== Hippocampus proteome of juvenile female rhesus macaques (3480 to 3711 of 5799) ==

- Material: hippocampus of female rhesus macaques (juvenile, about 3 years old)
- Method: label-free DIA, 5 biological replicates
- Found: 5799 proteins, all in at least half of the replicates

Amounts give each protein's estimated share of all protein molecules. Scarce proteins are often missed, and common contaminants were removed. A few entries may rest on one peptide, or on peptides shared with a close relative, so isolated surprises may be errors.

3480. F6X8Z0 | 8.8 ppm
3481. A0A1D5QE17 | 8.8 ppm
3482. PSMG3, Proteasome assembly chaperone 3 | 8.8 ppm
3483. PMP2, Myelin P2 protein | 8.8 ppm
3484. F6WB73 | 8.8 ppm
3485. EGK_08372, Cytokine receptor-like factor 3 | 8.8 ppm
3486. EGK_12373, Tuberin | 8.8 ppm
3487. ARSB, Arylsulfatase B | 8.8 ppm
3488. A0A1D5QGM4 | 8.8 ppm
3489. BRINP1, BMP/retinoic acid-inducible neural-specific protein 1 | 8.8 ppm
3490. GOLM1, Golgi membrane protein 1 | 8.8 ppm
3491. A0A1D5QBM9 | 8.8 ppm
3492. WDR20, WD repeat-containing protein 20 isoform 3 | 8.8 ppm
3493. PLCL2, Phosphoinositide phospholipase C | 8.8 ppm
3494. F7HQD3 | 8.8 ppm
3495. SCN8A, Sodium channel protein | 8.7 ppm
3496. GFOD1, Gfo/Idh/MocA-like oxidoreductase domain containing 1 | 8.7 ppm
3497. PRKAG2, Protein kinase AMP-activated non-catalytic subunit gamma 2 | 8.7 ppm
3498. BMPR2, Bone morphogenetic protein receptor type-2 | 8.7 ppm
3499. ESYT2, Extended synaptotagmin-2 | 8.7 ppm
3500. F6W8L6 | 8.7 ppm
3501. A0A1D5QPP4 | 8.7 ppm
3502. MTMR7, Myotubularin related protein 7 | 8.7 ppm
3503. EGK_14674, Small ribosomal subunit protein mS40 | 8.7 ppm
3504. EGK_18416, GOLD domain-containing protein | 8.7 ppm
3505. A0A1D5RDH7 | 8.7 ppm
3506. HACD2, Very-long-chain (3R)-3-hydroxyacyl-CoA dehydratase | 8.7 ppm
3507. F7CQE8 | 8.7 ppm
3508. NBL1, Neuroblastoma suppressor of tumorigenicity 1 | 8.7 ppm
3509. SLC22A23, Solute carrier family 22 member 23 | 8.7 ppm
3510. CD320, CD320 molecule | 8.7 ppm
3511. CDCP1, CUB domain containing protein 1 | 8.7 ppm
3512. CNOT10, CCR4-NOT transcription complex subunit 10 | 8.7 ppm
3513. EGK_17680, Secretory carrier-associated membrane protein | 8.7 ppm
3514. EGK_07132, 39S ribosomal protein L41, mitochondrial | 8.7 ppm
3515. Mamu-A2, A2 protein | 8.7 ppm
3516. F7C864 | 8.7 ppm
3517. A0A1D5Q585 | 8.7 ppm
3518. TNS1, Tensin 1 | 8.7 ppm
3519. PSMB7, Proteasome subunit beta | 8.6 ppm
3520. HABP4, Hyaluronan binding protein 4 | 8.6 ppm
3521. PLSCR4, Phospholipid scramblase | 8.6 ppm
3522. PRKAB1, 5'-AMP-activated protein kinase subunit beta-1 | 8.6 ppm
3523. F7B7V1 | 8.6 ppm
3524. F6S1W0, Protocadherin gamma-C5 | 8.6 ppm
3525. EGK_10179, non-specific serine/threonine protein kinase | 8.6 ppm
3526. A0A1D5R1D3 | 8.6 ppm
3527. A0A1D5R4E3 | 8.6 ppm
3528. PCSK2, Neuroendocrine convertase 2 | 8.6 ppm
3529. SLC25A24, Mitochondrial adenyl nucleotide antiporter SLC25A24 | 8.6 ppm
3530. EGK_19347, Transformation-related gene 16 protein | 8.6 ppm
3531. ABCD3, ATP-binding cassette sub-family D member 3 | 8.6 ppm
3532. ITPA, Inosine triphosphate pyrophosphatase | 8.6 ppm
3533. RUSF1, RUS family member 1 | 8.6 ppm
3534. A0A1D5Q1R4 | 8.6 ppm
3535. MON1B, Vacuolar fusion protein MON1 homolog | 8.6 ppm
3536. WWP1, E3 ubiquitin-protein ligase | 8.6 ppm
3537. EGK_04237, non-specific serine/threonine protein kinase | 8.6 ppm
3538. A0A1D5Q3Y4 | 8.6 ppm
3539. ZC3H15, Zinc finger CCCH domain-containing protein 15 | 8.6 ppm
3540. F6ZGS6 | 8.6 ppm
3541. PIK3R2, Phosphatidylinositol 3-kinase regulatory subunit beta | 8.6 ppm
3542. A0A1D5QKE3 | 8.5 ppm
3543. A0A1D5Q4Q2 | 8.5 ppm
3544. EGK_07760, Frataxin, mitochondrial | 8.5 ppm
3545. EMC3, ER membrane protein complex subunit 3 | 8.5 ppm
3546. LAMA2, Laminin subunit alpha-2 | 8.5 ppm
3547. UBE3C, Ubiquitin-protein ligase E3C | 8.5 ppm
3548. NLN, Neurolysin, mitochondrial | 8.5 ppm
3549. A0A1D5R0L4 | 8.5 ppm
3550. SPARC, SPARC | 8.5 ppm
3551. HNRNPLL, Heteroous nuclear ribonucleoprotein L like | 8.5 ppm
3552. SYNGR2, Synaptogyrin | 8.5 ppm
3553. FTO, Alpha-ketoglutarate-dependent dioxygenase FTO | 8.5 ppm
3554. VTI1B, Vesicle transport through interaction with t-SNAREs 1B | 8.5 ppm
3555. F7F0H8 | 8.5 ppm
3556. VAMP7, Vesicle-associated membrane protein 7 | 8.5 ppm
3557. F7BID8 | 8.5 ppm
3558. F7BKZ5 | 8.5 ppm
3559. SEC24B, SEC24 homolog B, COPII coat complex component | 8.5 ppm
3560. CPQ, Carboxypeptidase Q | 8.5 ppm
3561. EMC7, Endoplasmic reticulum membrane protein complex subunit 7 | 8.4 ppm
3562. RPTOR, Regulatory-associated protein of mTOR | 8.4 ppm
3563. DDHD1, Phospholipase DDHD1 isoform a | 8.4 ppm
3564. GET1, Guided entry of tail-anchored proteins factor 1 | 8.4 ppm
3565. FLNC, Filamin C | 8.4 ppm
3566. F6U181 | 8.4 ppm
3567. MOAP1, Modulator of apoptosis 1 | 8.4 ppm
3568. ABLIM3, Actin binding LIM protein family member 3 | 8.4 ppm
3569. UCK1, Uridine-cytidine kinase | 8.4 ppm
3570. KPNA1, Importin subunit alpha | 8.4 ppm
3571. FAM169A, Family with sequence similarity 169 member A | 8.4 ppm
3572. FKBP5, peptidylprolyl isomerase | 8.4 ppm
3573. F6XVA9 | 8.4 ppm
3574. PTPRN, Protein tyrosine phosphatase receptor type N | 8.4 ppm
3575. EML4, Echinoderm microtubule-associated protein-like 4 | 8.4 ppm
3576. EGK_13124, Mitochondrial inner membrane m-AAA protease component paraplegin | 8.4 ppm
3577. LOC114674918, PNMA family member 6E | 8.4 ppm
3578. TMEM9, Transmembrane protein 9 | 8.4 ppm
3579. CELSR2, Cadherin EGF LAG seven-pass G-type receptor 2 | 8.4 ppm
3580. ITM2B, Integral membrane protein 2 | 8.3 ppm
3581. LRBA, Lipopolysaccharide-responsive and beige-like anchor protein | 8.3 ppm
3582. F7A9S3 | 8.3 ppm
3583. NGEF, Ephexin-1 | 8.3 ppm
3584. ASPSCR1, Tether containing UBX domain for GLUT4 | 8.3 ppm
3585. ALS2, Alsin Rho guanine nucleotide exchange factor ALS2 | 8.3 ppm
3586. A0A1D5RH44 | 8.3 ppm
3587. F6T624 | 8.3 ppm
3588. A0A1D5Q9A1 | 8.3 ppm
3589. GIMAP4, GTPase, IMAP family member 4 | 8.3 ppm
3590. NKIRAS1, NFKB inhibitor interacting Ras like 1 | 8.3 ppm
3591. WASF2, Wiskott-Aldrich syndrome protein family member | 8.3 ppm
3592. RTN4R, Reticulon 4 receptor | 8.3 ppm
3593. ADGRB1, Adhesion G protein-coupled receptor B1 | 8.3 ppm
3594. A0A1D5QPX1 | 8.3 ppm
3595. TP53BP1, TP53-binding protein 1 | 8.3 ppm
3596. CBL, E3 ubiquitin-protein ligase CBL | 8.3 ppm
3597. F7GKC7 | 8.3 ppm
3598. KCNJ4, Potassium inwardly rectifying channel subfamily J member 4 | 8.3 ppm
3599. F7G9T2 | 8.3 ppm
3600. VCPIP1, Deubiquitinating protein VCPIP1 | 8.3 ppm
3601. EIF2AK2, Interferon-induced, double-stranded RNA-activated protein kinase | 8.3 ppm
3602. BAZ1B, Tyrosine-protein kinase BAZ1B | 8.3 ppm
3603. CDC42EP2, Cdc42 effector protein 2 | 8.3 ppm
3604. STRADA, STE20-related kinase adapter protein alpha | 8.3 ppm
3605. NGLY1, Peptide-N(4)-(N-acetyl-beta-glucosaminyl)asparagine amidase | 8.3 ppm
3606. A0A1D5RJR7 | 8.3 ppm
3607. RANBP6, Ran-binding protein 6 | 8.3 ppm
3608. F6WGK3 | 8.3 ppm
3609. NT5DC1, 5'-nucleotidase domain-containing protein 1 | 8.2 ppm
3610. RPLP1, Large ribosomal subunit protein P1 | 8.2 ppm
3611. TMX4, Thioredoxin related transmembrane protein 4 | 8.2 ppm
3612. MRPL24, Large ribosomal subunit protein uL24m | 8.2 ppm
3613. FBXO3, F-box only protein 3 | 8.2 ppm
3614. FNBP1, Formin-binding protein 1 | 8.2 ppm
3615. MRPL46, Large ribosomal subunit protein mL46 | 8.2 ppm
3616. TINAGL1, Tubulointerstitial nephritis antigen-like isoform 1 | 8.2 ppm
3617. IDE, Insulin-degrading enzyme | 8.2 ppm
3618. RGS12, Regulator of G-protein signaling 12 | 8.2 ppm
3619. TRAPPC11, Trafficking protein particle complex subunit 11 | 8.2 ppm
3620. VPS4B, vesicle-fusing ATPase | 8.2 ppm
3621. SAMHD1, Deoxynucleoside triphosphate triphosphohydrolase SAMHD1 | 8.2 ppm
3622. ATL3, Atlastin GTPase 3 | 8.2 ppm
3623. EIF3H, Eukaryotic translation initiation factor 3 subunit H | 8.2 ppm
3624. HOMER2, Homer scaffold protein 2 | 8.2 ppm
3625. F7DTM2 | 8.2 ppm
3626. SEC14L2, SEC14 like lipid binding 2 | 8.2 ppm
3627. SQOR, Sulfide:quinone oxidoreductase, mitochondrial | 8.2 ppm
3628. A0A1D5QM52 | 8.2 ppm
3629. A0A1D5QIU6 | 8.2 ppm
3630. THEM6, Protein THEM6 | 8.2 ppm
3631. SMS, Spermine synthase | 8.2 ppm
3632. SRP72, Signal recognition particle 72 | 8.2 ppm
3633. F7H436 | 8.2 ppm
3634. PANX1, Pannexin | 8.1 ppm
3635. LMAN1, Lectin, mannose binding 1 | 8.1 ppm
3636. WASH1, WAS protein family homolog 1 | 8.1 ppm
3637. GATSL2, Cytosolic arginine sensor for mTORC1 subunit 2 | 8.1 ppm
3638. PIPOX, Peroxisomal sarcosine oxidase | 8.1 ppm
3639. A0A1D5R7G8 | 8.1 ppm
3640. CPT1C, Carnitine palmitoyltransferase 1C | 8.1 ppm
3641. Mamu-B, B protein | 8.1 ppm
3642. EGK_18699, Mitochondrial peptide methionine sulfoxide reductase | 8.1 ppm
3643. RLBP1, Retinaldehyde-binding protein 1 | 8.1 ppm
3644. CPEB2, Cytoplasmic polyadenylation element binding protein 2 | 8.1 ppm
3645. LUC7L, LUC7 like | 8.1 ppm
3646. ACSL4, long-chain-fatty-acid--CoA ligase | 8.1 ppm
3647. A0A1D5Q4A3 | 8.1 ppm
3648. PFKFB2, 6-phosphofructo-2-kinase/fructose-2,6-bisphosphatase 2 | 8.1 ppm
3649. NOP56, Nucleolar protein 56 | 8.1 ppm
3650. SLC25A20, Mitochondrial carnitine/acylcarnitine carrier protein | 8.1 ppm
3651. RBP1, Retinol binding protein 1 | 8.1 ppm
3652. GIT2, GIT ArfGAP 2 | 8.1 ppm
3653. EGK_00589, Ras-related GTP-binding protein | 8.1 ppm
3654. EGK_09273, von Willebrand factor A domain-containing protein 8 | 8.1 ppm
3655. WDR54, WD repeat domain 54 | 8.1 ppm
3656. EGK_11226, Oxygen-dependent coproporphyrinogen-III oxidase, mitochondrial | 8.1 ppm
3657. F7GC57 | 8 ppm
3658. A0A1D5QVC3 | 8 ppm
3659. ELP3, Elongator complex protein 3 | 8 ppm
3660. YTHDF1, YTH domain-containing family protein | 8 ppm
3661. TP53I3, Quinone oxidoreductase PIG3 isoform 1 | 8 ppm
3662. SPECC1, Sperm antigen with calponin homology and coiled-coil domains 1 | 8 ppm
3663. A0A1D5Q3I6 | 8 ppm
3664. NUDT16L1, Tudor-interacting repair regulator protein | 8 ppm
3665. GPT2, alanine transaminase | 8 ppm
3666. ZER1, Protein zer-1 homolog | 8 ppm
3667. MTM1, Myotubularin | 8 ppm
3668. EGK_16644, Ras-specific guanine nucleotide-releasing factor 2 | 8 ppm
3669. A0A1D5QJY8 | 8 ppm
3670. G7MXQ7 | 8 ppm
3671. TMX1, Thioredoxin-related transmembrane protein 1 | 8 ppm
3672. REPS2, RALBP1 associated Eps domain containing 2 | 8 ppm
3673. TBCK, TBC1 domain containing kinase | 7.9 ppm
3674. PCM1, Pericentriolar material 1 | 7.9 ppm
3675. WRNIP1, ATPase WRNIP1 | 7.9 ppm
3676. F7EMJ2 | 7.9 ppm
3677. A0A1D5R120 | 7.9 ppm
3678. MRPS24, Upregulator of cell proliferation | 7.9 ppm
3679. RABL2B, RAB, member of RAS onco family like 2B | 7.9 ppm
3680. ARVCF, ARVCF delta catenin family member | 7.9 ppm
3681. PPP1R3F, Protein phosphatase 1 regulatory subunit 3F isoform 1 | 7.9 ppm
3682. A0A1D5QZV7 | 7.9 ppm
3683. LOC712324, COMM domain containing 4 | 7.9 ppm
3684. SELENOH, Selenoprotein H | 7.9 ppm
3685. ADGRB3, Adhesion G protein-coupled receptor B3 | 7.9 ppm
3686. EGK_20513, Eukaryotic peptide chain release factor GTP-binding subunit ERF3B | 7.9 ppm
3687. SMARCA2, SWI/SNF related, matrix associated, actin dependent regulator of chromatin, subfamily a, member 2 | 7.9 ppm
3688. RPS6KA1, non-specific serine/threonine protein kinase | 7.8 ppm
3689. POLDIP2, Polymerase delta-interacting protein 2 | 7.8 ppm
3690. HS1BP3, HCLS1-binding protein 3 | 7.8 ppm
3691. EGK_04800, E3 ubiquitin-protein ligase RNF25 | 7.8 ppm
3692. TTC15, Trafficking protein particle complex subunit 12 | 7.8 ppm
3693. TRIM32, E3 ubiquitin-protein ligase TRIM32 | 7.8 ppm
3694. LDAH, Lipid droplet-associated hydrolase | 7.8 ppm
3695. CTNNBL1, Beta-catenin-like protein 1 | 7.8 ppm
3696. TRIM36, Tripartite motif-containing protein 5 | 7.8 ppm
3697. F6QES9 | 7.8 ppm
3698. EDIL3, EGF-like repeat and discoidin I-like domain-containing protein 3 | 7.8 ppm
3699. CEP41, Centrosomal protein of 41 kDa | 7.8 ppm
3700. TXNDC5, Thioredoxin domain-containing protein 5 | 7.8 ppm
3701. KCTD1, Potassium channel tetramerization domain containing 1 | 7.8 ppm
3702. ARHGEF12, Rho guanine nucleotide exchange factor 12 | 7.8 ppm
3703. MYO1C, Unconventional myosin-Ic | 7.8 ppm
3704. SLC5A3, Sodium/myo-inositol cotransporter | 7.8 ppm
3705. PACSIN3, Protein kinase C and casein kinase substrate in neurons 3 | 7.8 ppm
3706. PTP4A2, Protein tyrosine phosphatase 4A2 | 7.8 ppm
3707. KCNJ3, G protein-activated inward rectifier potassium channel 1 | 7.7 ppm
3708. PKN1, Serine/threonine-protein kinase N1 | 7.7 ppm
3709. SLC7A1, High affinity cationic amino acid transporter 1 | 7.7 ppm
3710. F7H8Z4 | 7.7 ppm
3711. BTN3A3, RING-type E3 ubiquitin transferase | 7.7 ppm